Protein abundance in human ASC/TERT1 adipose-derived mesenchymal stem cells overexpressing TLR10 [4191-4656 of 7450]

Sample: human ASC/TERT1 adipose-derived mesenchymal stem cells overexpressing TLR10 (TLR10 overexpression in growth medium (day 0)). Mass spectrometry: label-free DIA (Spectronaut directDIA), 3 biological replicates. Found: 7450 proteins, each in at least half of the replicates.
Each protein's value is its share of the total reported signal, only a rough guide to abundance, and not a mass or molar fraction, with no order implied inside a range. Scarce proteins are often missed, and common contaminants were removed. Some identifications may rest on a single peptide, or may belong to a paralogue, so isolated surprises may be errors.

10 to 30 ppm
AARSD1 (Alanyl-tRNA editing protein Aarsd1)
ABCA9 (ATP-binding cassette sub-family A member 9)
ABCB8 (Mitochondrial potassium channel ATP-binding subunit)
ACBD5 (Acyl-CoA-binding domain-containing protein 5)
ACTB (Actin, cytoplasmic 1)
ACTMAP (Actin maturation protease)
ADAM10 (Disintegrin and metalloproteinase domain-containing protein 10)
ADGRA2 (Adhesion G protein-coupled receptor A2)
AFDN (Afadin)
AGFG2 (Arf-GAP domain and FG repeat-containing protein 2)
AGO1 (Protein argonaute-1)
AGO3 (Protein argonaute-3)
AKAP9 (A-kinase anchor protein 9)
AMH (Muellerian-inhibiting factor)
AMZ2 (Archaemetzincin-2)
ANAPC2 (Anaphase-promoting complex subunit 2)
AP4E1 (AP-4 complex subunit epsilon-1)
AP5Z1 (AP-5 complex subunit zeta-1)
ARAP3 (Arf-GAP with Rho-GAP domain, ANK repeat and PH domain-containing protein 3)
ARFIP2 (Arfaptin-2)
ARHGEF6 (Rho guanine nucleotide exchange factor 6)
ARK2N (Protein ARK2N)
ARL15 (ADP-ribosylation factor-like protein 15)
ARL6 (ADP-ribosylation factor-like protein 6)
ARMC8 (Armadillo repeat-containing protein 8)
ARMC9 (LisH domain-containing protein ARMC9)
ASB17 (Ankyrin repeat and SOCS box protein 17)
ASDURF (ASNSD1 upstream open reading frame protein)
ASH2L (Set1/Ash2 histone methyltransferase complex subunit ASH2)
ATF7 (Cyclic AMP-dependent transcription factor ATF-7)
ATL2 (Atlastin-2)
ATPAF1 (ATP synthase mitochondrial F1 complex assembly factor 1)
ATPAF2 (ATP synthase mitochondrial F1 complex assembly factor 2)
ATRX (Transcriptional regulator ATRX)
B3GLCT (Beta-1,3-glucosyltransferase)
BCL7C (B-cell CLL/lymphoma 7 protein family member C)
BCOR (BCL-6 corepressor)
BICD1 (Protein bicaudal D homolog 1)
BLOC1S4 (Biogenesis of lysosome-related organelles complex 1 subunit 4)
BMP2K (BMP-2-inducible protein kinase)
BNIP2 (BCL2/adenovirus E1B 19 kDa protein-interacting protein 2)
BNIP3L (BCL2/adenovirus E1B 19 kDa protein-interacting protein 3-like)
BORCS6 (BLOC-1-related complex subunit 6)
BSDC1 (BSD domain-containing protein 1)
C1S (Complement C1s subcomponent)
C7orf25 (UPF0415 protein C7orf25)
CAMSAP2 (Calmodulin-regulated spectrin-associated protein 2)
CASP6 (Caspase-6)
CASP8 (Caspase-8)
CCN4 (CCN family member 4)
CCND3 (G1/S-specific cyclin-D3)
CCNY (Cyclin-Y)
CDC40 (Pre-mRNA-processing factor 17)
CDC42EP1 (Cdc42 effector protein 1)
CDH11 (Cadherin-11)
CDK16 (Cyclin-dependent kinase 16)
CDK9 (Cyclin-dependent kinase 9)
CDKN2B (Cyclin-dependent kinase 4 inhibitor B)
CDKN2C (Cyclin-dependent kinase 4 inhibitor C)
CEP44 (Centrosomal protein of 44 kDa)
CHEK2 (Serine/threonine-protein kinase Chk2)
CHM (Rab proteins geranylgeranyltransferase component A 1)
CHMP3 (Charged multivesicular body protein 3)
CHPF2 (Chondroitin sulfate glucuronyltransferase)
CHST14 (Carbohydrate sulfotransferase 14)
CHURC1 (Protein Churchill)
CISD2 (CDGSH iron-sulfur domain-containing protein 2)
CLCN3 (H(+)/Cl(-) exchange transporter 3)
CLCN5 (H(+)/Cl(-) exchange transporter 5)
CLEC11A (C-type lectin domain family 11 member A)
CMC4 (Cx9C motif-containing protein 4)
CMSS1 (Protein CMSS1)
CMTM3 (CKLF-like MARVEL transmembrane domain-containing protein 3)
COG2 (Conserved oligomeric Golgi complex subunit 2)
COLEC12 (Collectin-12)
COMMD2 (COMM domain-containing protein 2)
COMMD4 (COMM domain-containing protein 4)
COMMD5 (COMM domain-containing protein 5)
COMMD6 (COMM domain-containing protein 6)
COMMD8 (COMM domain-containing protein 8)
CORO2B (Coronin-2B)
COX7A2L (Cytochrome c oxidase subunit 7A2-like, mitochondrial)
CPNE2 (Copine-2)
CRNKL1 (Crooked neck-like protein 1)
CSNK1E (Casein kinase I isoform epsilon)
CTSL (Procathepsin L)
CYGB (Cytoglobin)
CYHR1 (Cysteine and histidine-rich protein 1)
CYLD (Ubiquitin carboxyl-terminal hydrolase CYLD)
CYTH3 (Cytohesin-3)
DAG1 (Dystroglycan 1)
DBR1 (Lariat debranching enzyme)
DCTN6 (Dynactin subunit 6)
DCUN1D2 (DCN1-like protein 2)
DCUN1D5 (DCN1-like protein 5)
DDHD2 (Triacylglycerol hydrolase DDHD2)
DENND2B (DENN domain-containing protein 2B)
DERA (Deoxyribose-phosphate aldolase)
DGUOK (Deoxyguanosine kinase, mitochondrial)
DHTKD1 (2-oxoadipate dehydrogenase complex component E1)
DIDO1 (Death-inducer obliterator 1)
DIP2A (Disco-interacting protein 2 homolog A)
DIP2B (Disco-interacting protein 2 homolog B)
DIP2C (Disco-interacting protein 2 homolog C)
DMXL1 (DmX-like protein 1)
DNAJC17 (DnaJ homolog subfamily C member 17)
DNAJC21 (DnaJ homolog subfamily C member 21)
DOCK10 (Dedicator of cytokinesis protein 10)
DOP1B (Protein DOP1B)
DPH5 (Diphthine methyl ester synthase)
DPP8 (Dipeptidyl peptidase 8)
DPY19L4 (Probable C-mannosyltransferase DPY19L4)
DPYD (Dihydropyrimidine dehydrogenase [NADP(+)])
DUSP12 (Dual specificity protein phosphatase 12)
DYRK1A (Dual specificity tyrosine-phosphorylation-regulated kinase 1A)
E2F4 (Transcription factor E2F4)
EBAG9 (Receptor-binding cancer antigen expressed on SiSo cells)
EDIL3 (EGF-like repeat and discoidin I-like domain-containing protein 3)
EEF1AKMT1 (EEF1A lysine methyltransferase 1)
EIF4E2 (Eukaryotic translation initiation factor 4E type 2)
ELP2 (Elongator complex protein 2)
ELP3 (Elongator complex protein 3)
EPG5 (Ectopic P granules protein 5 homolog)
EPHB4 (Ephrin type-B receptor 4)
ERCC2 (General transcription and DNA repair factor IIH helicase subunit XPD)
EXOSC1 (Exosome complex component CSL4)
FAM120B (Constitutive coactivator of peroxisome proliferator-activated receptor gamma)
FAM168A (Protein FAM168A)
FAM8A1 (Protein FAM8A1)
FBXL15 (F-box/LRR-repeat protein 15)
FBXL20 (F-box/LRR-repeat protein 20)
FBXO30 (F-box only protein 30)
FBXO6 (F-box only protein 6)
FDX1 (Adrenodoxin, mitochondrial)
FECH (Ferrochelatase, mitochondrial)
FIBP (Acidic fibroblast growth factor intracellular-binding protein)
FKRP (Ribitol 5-phosphate transferase FKRP)
FMC1 (Protein FMC1 homolog)
FRYL (Protein furry homolog-like)
FXN (Frataxin, mitochondrial)
FZD2 (Frizzled-2)
GABARAP (Gamma-aminobutyric acid receptor-associated protein)
GALK2 (N-acetylgalactosamine kinase)
GATC (Glutamyl-tRNA(Gln) amidotransferase subunit C, mitochondrial)
GCLC (Glutamate--cysteine ligase catalytic subunit)
GEMIN4 (Gem-associated protein 4)
GEMIN6 (Gem-associated protein 6)
GET4 (Golgi to ER traffic protein 4 homolog)
GGA2 (ADP-ribosylation factor-binding protein GGA2)
GGT5 (Glutathione hydrolase 5 proenzyme)
GID8 (Glucose-induced degradation protein 8 homolog)
GINS1 (DNA replication complex GINS protein PSF1)
GIT1 (ARF GTPase-activating protein GIT1)
GOLM2 (Protein GOLM2)
GPAT3 (Glycerol-3-phosphate acyltransferase 3)
GPN3 (GPN-loop GTPase 3)
GPR108 (Protein GPR108)
GPSM1 (G-protein-signaling modulator 1)
GSTM4 (Glutathione S-transferase Mu 4)
GTF3C4 (General transcription factor 3C polypeptide 4)
GTPBP6 (Putative GTP-binding protein 6)
HAUS4 (HAUS augmin-like complex subunit 4)
HCLS1 (Hematopoietic lineage cell-specific protein)
HEMK2 (Methyltransferase HEMK2)
HERC2 (E3 ubiquitin-protein ligase HERC2)
HMBS (Porphobilinogen deaminase)
HMGB1P1 (High mobility group protein B1-like 1)
HOXC8 (Homeobox protein Hox-C8)
HSPB8 (Heat shock protein beta-8)
ICAM5 (Intercellular adhesion molecule 5)
IDUA (Alpha-L-iduronidase)
IGF2 (Insulin-like growth factor 2)
IK (Protein Red)
INTS11 (Integrator complex subunit 11)
INTS13 (Integrator complex subunit 13)
INTS9 (Integrator complex subunit 9)
IRF2BPL (Probable E3 ubiquitin-protein ligase IRF2BPL)
IRF3 (Interferon regulatory factor 3)
ITCH (E3 ubiquitin-protein ligase Itchy homolog)
ITGA10 (Integrin alpha-10)
ITM2B (Integral membrane protein 2B)
ITPK1 (Inositol-tetrakisphosphate 1-kinase)
ITPR2 (Inositol 1,4,5-trisphosphate-gated calcium channel ITPR2)
ITSN2 (Intersectin-2)
KCNAB2 (Voltage-gated potassium channel subunit beta-2)
KCNH6 (Voltage-gated inwardly rectifying potassium channel KCNH6)
KDM1A (Lysine-specific histone demethylase 1A)
KDM5A (Lysine-specific demethylase 5A)
KDM5C (Lysine-specific demethylase 5C)
KIF1C (Kinesin-like protein KIF1C)
KMT2B (Histone-lysine N-methyltransferase 2B)
KRT7 (Keratin, type II cytoskeletal 7)
LAMA5 (Laminin subunit alpha-5)
LAMTOR5 (Ragulator complex protein LAMTOR5)
LAPTM4A (Lysosomal-associated transmembrane protein 4A)
LARP7 (La-related protein 7)
LOX (Protein-lysine 6-oxidase)
LRRC17 (Leucine-rich repeat-containing protein 17)
LY96 (Lymphocyte antigen 96)
MAN2C1 (Alpha-mannosidase 2C1)
MAP3K2 (Mitogen-activated protein kinase kinase kinase 2)
MAPK8IP3 (C-Jun-amino-terminal kinase-interacting protein 3)
MAPKAPK3 (MAP kinase-activated protein kinase 3)
MAPKBP1 (Mitogen-activated protein kinase-binding protein 1)
MBD2 (Methyl-CpG-binding domain protein 2)
MBLAC2 (Acyl-coenzyme A thioesterase MBLAC2)
MCAT (Malonyl-CoA-acyl carrier protein transacylase, mitochondrial)
MED1 (Mediator of RNA polymerase II transcription subunit 1)
MED18 (Mediator of RNA polymerase II transcription subunit 18)
METRN (Meteorin)
METTL14 (N(6)-adenosine-methyltransferase non-catalytic subunit METTL14)
MFAP4 (Microfibril-associated glycoprotein 4)
MFN2 (Mitofusin-2)
MGME1 (Mitochondrial genome maintenance exonuclease 1)
MGMT (Methylated-DNA--protein-cysteine methyltransferase)
Mgu (Uroporphyrinogen-III synthase)
MICALL1 (MICAL-like protein 1)
MID1 (E3 ubiquitin-protein ligase Midline-1)
MMTAG2 (Multiple myeloma tumor-associated protein 2)
MPP1 (55 kDa erythrocyte membrane protein)
MRM1 (rRNA methyltransferase 1, mitochondrial)
MROH1 (Maestro heat-like repeat-containing protein family member 1)
MRPL9 (Large ribosomal subunit protein bL9m)
MRPS15 (Small ribosomal subunit protein uS15m)
MRPS18C (Small ribosomal subunit protein bS18m)
MRPS21 (Small ribosomal subunit protein bS21m)
MRPS25 (Small ribosomal subunit protein mS25)
MRRF (Ribosome-recycling factor, mitochondrial)
MRTFB (Myocardin-related transcription factor B)
MSRB3 (Methionine-R-sulfoxide reductase B3)
MTIF2 (Translation initiation factor IF-2, mitochondrial)
MYCBP (c-Myc-binding protein)
MZT2B (Mitotic-spindle organizing protein 2B)
NAA20 (N-alpha-acetyltransferase 20)
NAA30 (N-alpha-acetyltransferase 30)
NAA35 (N-alpha-acetyltransferase 35, NatC auxiliary subunit)
NANP (N-acylneuraminate-9-phosphatase)
NBN (Nibrin)
NBPF26/NBPF9/NBPF14 (NBPF family member NBPF26)
NCAPD2 (Condensin complex subunit 1)
NCBP2 (Nuclear cap-binding protein subunit 2)
NCKIPSD (NCK-interacting protein with SH3 domain)
NCOA7 (Nuclear receptor coactivator 7)
NCS1 (Neuronal calcium sensor 1)
NECAP1 (Adaptin ear-binding coat-associated protein 1)
NELFE (Negative elongation factor E)
NHLRC3 (NHL repeat-containing protein 3)
NISCH (Nischarin)
NMNAT1 (Nicotinamide/nicotinic acid mononucleotide adenylyltransferase 1)
NMRK1 (Nicotinamide riboside kinase 1)
NOP53 (Ribosome biogenesis protein NOP53)
NRP1 (Neuropilin-1)
NUB1 (NEDD8 ultimate buster 1)
NUDT1 (Oxidized purine nucleoside triphosphate hydrolase)
NUDT12 (NAD-capped RNA hydrolase NUDT12)
NUDT18 (8-oxo-dGDP phosphatase NUDT18)
NUDT8 (Mitochondrial coenzyme A diphosphatase NUDT8)
OAS1 (2'-5'-oligoadenylate synthase 1)
OCRL (Inositol polyphosphate 5-phosphatase OCRL)
OGFOD1 (Prolyl 3-hydroxylase OGFOD1)
OTOF (Otoferlin)
OTUD4 (OTU domain-containing protein 4)
OXA1L (Mitochondrial inner membrane protein OXA1L)
PALS1 (Protein PALS1)
PANX1 (Pannexin-1)
PAX6 (Paired box protein Pax-6)
PBRM1 (Protein polybromo-1)
PCIF1 (mRNA (2'-O-methyladenosine-N(6)-)-methyltransferase)
PDCD2L (Programmed cell death protein 2-like)
PDCL3 (Phosducin-like protein 3)
PDS5A (Sister chromatid cohesion protein PDS5 homolog A)
PEX10 (Peroxisome biogenesis factor 10)
PHAF1 (Phagosome assembly factor 1)
PHF1 (PHD finger protein 1)
PHF3 (PHD finger protein 3)
PHKB (Phosphorylase b kinase regulatory subunit beta)
PHLDA2 (Pleckstrin homology-like domain family A member 2)
PJA2 (E3 ubiquitin-protein ligase Praja-2)
PLCXD3 (PI-PLC X domain-containing protein 3)
PLSCR1 (Phospholipid scramblase 1)
PLSCR3 (Phospholipid scramblase 3)
POLD1 (DNA polymerase delta catalytic subunit)
PPAN (Suppressor of SWI4 1 homolog)
PPIL4 (Peptidyl-prolyl cis-trans isomerase-like 4)
PPP1R10 (Serine/threonine-protein phosphatase 1 regulatory subunit 10)
PPP1R42 (Protein phosphatase 1 regulatory subunit 42)
PPP2R2D (Serine/threonine-protein phosphatase 2A 55 kDa regulatory subunit B delta isoform)
PPP3CB (Serine/threonine-protein phosphatase 2B catalytic subunit beta isoform)
PPP4C (Serine/threonine-protein phosphatase 4 catalytic subunit)
PPP4R2 (Serine/threonine-protein phosphatase 4 regulatory subunit 2)
PREPL (Prolyl endopeptidase-like)
PRKAG2 (5'-AMP-activated protein kinase subunit gamma-2)
PRKCI (Protein kinase C iota type)
PRKD2 (Serine/threonine-protein kinase D2)
PROCR (Endothelial protein C receptor)
PRPF39 (Pre-mRNA-processing factor 39)
PRPSAP1 (Phosphoribosyl pyrophosphate synthase-associated protein 1)
PRRC2B (Protein PRRC2B)
PRXL2A (Peroxiredoxin-like 2A)
PSMB10 (Proteasome subunit beta type-10)
PTAR1 (Protein prenyltransferase alpha subunit repeat-containing protein 1)
PTDSS1 (Phosphatidylserine synthase 1)
PTGS1 (Prostaglandin G/H synthase 1)
PTPN2 (Tyrosine-protein phosphatase non-receptor type 2)
PTPRG (Receptor-type tyrosine-protein phosphatase gamma)
Q6ZSR9 (Uncharacterized protein FLJ45252)
QTRT2 (Queuine tRNA-ribosyltransferase accessory subunit 2)
RAB11FIP1 (Rab11 family-interacting protein 1)
RABIF (Guanine nucleotide exchange factor MSS4)
RABL2A/RABL2B (Rab-like protein 2A)
RAMAC (RNA guanine-N7 methyltransferase activating subunit)
RANGRF (Ran guanine nucleotide release factor)
RASA2 (Ras GTPase-activating protein 2)
RASA3 (Ras GTPase-activating protein 3)
RBBP6 (E3 ubiquitin-protein ligase RBBP6)
RBM19 (Probable RNA-binding protein 19)
RBM27 (RNA-binding protein 27)
RBSN (Rabenosyn-5)
RDH13 (Retinol dehydrogenase 13)
RELCH (RAB11-binding protein RELCH)
RETSAT (All-trans-retinol 13,14-reductase)
RFFL (E3 ubiquitin-protein ligase rififylin)
RFX1 (MHC class II regulatory factor RFX1)
RGS19 (Regulator of G-protein signaling 19)
RHBDF1 (Inactive rhomboid protein 1)
RHEB (GTP-binding protein Rheb)
RIPK1 (Receptor-interacting serine/threonine-protein kinase 1)
RNASEH2C (Ribonuclease H2 subunit C)
RND3 (Rho-related GTP-binding protein RhoE)
RNF185 (E3 ubiquitin-protein ligase RNF185)
RNF20 (E3 ubiquitin-protein ligase BRE1A)
RNF7 (RING-box protein 2)
RPAIN (RPA-interacting protein)
RPIA (Ribose-5-phosphate isomerase)
RPLP1 (Large ribosomal subunit protein P1)
RPRD2 (Regulation of nuclear pre-mRNA domain-containing protein 2)
RRP7A (Ribosomal RNA-processing protein 7 homolog A)
RUFY2 (RUN and FYVE domain-containing protein 2)
SAMD9 (Sterile alpha motif domain-containing protein 9)
SARM1 (NAD(+) hydrolase SARM1)
SAT2 (Thialysine N-epsilon-acetyltransferase)
SBF2 (Myotubularin-related protein 13)
SCLY (Selenocysteine lyase)
SCO1 (Protein SCO1 homolog, mitochondrial)
SDF2L1 (Stromal cell-derived factor 2-like protein 1)
SERINC1 (Serine incorporator 1)
SERPINE2 (Glia-derived nexin)
SESTD1 (SEC14 domain and spectrin repeat-containing protein 1)
SGO2 (Shugoshin 2)
SHTN1 (Shootin-1)
SIM2 (Single-minded homolog 2)
SIRPA (Tyrosine-protein phosphatase non-receptor type substrate 1)
SLC1A4 (Neutral amino acid transporter A)
SLC26A11 (Sodium-independent sulfate anion transporter)
SLC33A1 (Acetyl-coenzyme A transporter 1)
SLC38A2 (Sodium-coupled neutral amino acid symporter 2)
SLC4A1AP (Kanadaptin)
SLC9A1 (Sodium/hydrogen exchanger 1)
SLC9A7 (Sodium/hydrogen exchanger 7)
SMAP (Small acidic protein)
SMG5 (Nonsense-mediated mRNA decay factor SMG5)
SMG9 (Nonsense-mediated mRNA decay factor SMG9)
SMIM13 (Small integral membrane protein 13)
SMYD5 (Protein-lysine N-trimethyltransferase SMYD5)
SNCA (Alpha-synuclein)
SNRPGP15/SNRPG (Putative small nuclear ribonucleoprotein G-like protein 15)
SNTB1 (Beta-1-syntrophin)
SOX2 (Transcription factor SOX-2)
SP1 (Transcription factor Sp1)
SP140L (Nuclear body protein SP140-like protein)
SPIN1 (Spindlin-1)
SPPL2B (Signal peptide peptidase-like 2B)
SPRYD3 (SPRY domain-containing protein 3)
SPTY2D1 (Protein SPT2 homolog)
SRFBP1 (Serum response factor-binding protein 1)
SRSF4 (Serine/arginine-rich splicing factor 4)
SSBP2 (Single-stranded DNA-binding protein 2)
SSH1 (Protein phosphatase Slingshot homolog 1)
STARD10 (START domain-containing protein 10)
STARD3NL (STARD3 N-terminal-like protein)
STARD5 (StAR-related lipid transfer protein 5)
STARD7 (StAR-related lipid transfer protein 7, mitochondrial)
STK26 (Serine/threonine-protein kinase 26)
STK38L (Serine/threonine-protein kinase 38-like)
SUGCT (Succinyl-CoA:glutarate CoA-transferase)
SURF1 (Surfeit locus protein 1)
SYNPO2 (Synaptopodin-2)
TANC1 (Protein TANC1)
TAOK1 (Serine/threonine-protein kinase TAO1)
TASOR (Protein TASOR)
TBC1D22A (TBC1 domain family member 22A)
TBCEL (Tubulin-specific chaperone cofactor E-like protein)
TBRG4 (FAST kinase domain-containing protein 4)
THOC3 (THO complex subunit 3)
TIGAR (Fructose-2,6-bisphosphatase TIGAR)
TK2 (Thymidine kinase 2, mitochondrial)
TMEM131 (Transmembrane protein 131)
TMEM192 (Transmembrane protein 192)
TMEM209 (Transmembrane protein 209)
TMEM223 (Transmembrane protein 223)
TMEM70 (Transmembrane protein 70, mitochondrial)
TMEM87B (Transmembrane protein 87B)
TMOD2 (Tropomodulin-2)
TMTC4 (Protein O-mannosyl-transferase TMTC4)
TNRC6A (Trinucleotide repeat-containing gene 6A protein)
TNS1 (Tensin-1)
TNS2 (Tensin-2)
TOE1 (Target of EGR1 protein 1)
TPRKB (EKC/KEOPS complex subunit TPRKB)
TRABD (TraB domain-containing protein)
TRAF1 (TNF receptor-associated factor 1)
TRAFD1 (TRAF-type zinc finger domain-containing protein 1)
TRAPPC11 (Trafficking protein particle complex subunit 11)
TRAPPC12 (Trafficking protein particle complex subunit 12)
TRAPPC13 (Trafficking protein particle complex subunit 13)
TRAPPC6B (Trafficking protein particle complex subunit 6B)
TRIM32 (E3 ubiquitin-protein ligase TRIM32)
TRIM38 (E3 ubiquitin-protein ligase TRIM38)
TRMT1 (tRNA (guanine(26)-N(2))-dimethyltransferase)
TSC2 (Tuberin)
TSPAN6 (Tetraspanin-6)
TSR2 (Pre-rRNA-processing protein TSR2 homolog)
TTC19 (Tetratricopeptide repeat protein 19, mitochondrial)
TTC8 (Tetratricopeptide repeat protein 8)
TTC9C (Tetratricopeptide repeat protein 9C)
TTLL6 (Tubulin polyglutamylase TTLL6)
TTN (Titin)
TXNIP (Thioredoxin-interacting protein)
UBE4B (Ubiquitin conjugation factor E4 B)
UBP1 (Upstream-binding protein 1)
UBR5 (E3 ubiquitin-protein ligase UBR5)
UBTD1 (Ubiquitin domain-containing protein 1)
UEVLD (Ubiquitin-conjugating enzyme E2 variant 3)
UMAD1 (UBAP1-MVB12-associated (UMA)-domain containing protein 1)
UNG (Uracil-DNA glycosylase)
URI1 (Unconventional prefoldin RPB5 interactor 1)
USP25 (Ubiquitin carboxyl-terminal hydrolase 25)
USP40 (Ubiquitin carboxyl-terminal hydrolase 40)
UST (Uronyl 2-sulfotransferase)
UTP6 (U3 small nucleolar RNA-associated protein 6 homolog)
VANGL1 (Vang-like protein 1)
VIRMA (Protein virilizer homolog)
VMA22 (Vacuolar ATPase assembly protein VMA22)
VPS37B (Vacuolar protein sorting-associated protein 37B)
VPS39 (Vam6/Vps39-like protein)
VPS53 (Vacuolar protein sorting-associated protein 53 homolog)
VTI1A (Vesicle transport through interaction with t-SNAREs homolog 1A)
WDR33 (pre-mRNA 3' end processing protein WDR33)
WDR48 (WD repeat-containing protein 48)
WDR6 (tRNA (34-2'-O)-methyltransferase regulator WDR6)
WDR81 (WD repeat-containing protein 81)
WDR91 (WD repeat-containing protein 91)
WFS1 (Wolframin)
WIPF2 (WAS/WASL-interacting protein family member 2)
XPO5 (Exportin-5)
YEATS2 (YEATS domain-containing protein 2)
ZC2HC1A (Zinc finger C2HC domain-containing protein 1A)
ZCCHC24 (Zinc finger CCHC domain-containing protein 24)
ZDHHC3 (Palmitoyltransferase ZDHHC3)
ZMYND8 (MYND-type zinc finger-containing chromatin reader ZMYND8)
ZNF512 (Zinc finger protein 512)
ZNF593 (Zinc finger protein 593)
ZNF670 (Zinc finger protein 670)
ZNF765 (Zinc finger protein 765)
ZNF768 (Zinc finger protein 768)
ZNFX1 (NFX1-type zinc finger-containing protein 1)